4-Amino-1-butanol

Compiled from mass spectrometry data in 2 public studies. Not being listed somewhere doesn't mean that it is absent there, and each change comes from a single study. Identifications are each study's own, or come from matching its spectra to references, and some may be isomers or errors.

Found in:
* small intestine lumen (microbial community with Homo sapiens)	1 study
* stool (microbial community with Homo sapiens)	1 study

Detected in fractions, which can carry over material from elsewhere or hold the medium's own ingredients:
* cultured cells, culture medium (Eggerthella lenta)	1 study